Title: CA12 (Carbonic anhydrase) in Bos taurus [F1MPL2]

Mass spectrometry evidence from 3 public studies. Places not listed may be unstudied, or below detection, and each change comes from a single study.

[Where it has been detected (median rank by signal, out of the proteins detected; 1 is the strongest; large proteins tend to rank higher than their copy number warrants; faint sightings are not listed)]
rumen epithelium: no. 940 of 3000 (1 study)
kidney: no. 1500 of 5200 (1 study)
submandibular gland: no. 1700 of 3100 (1 study)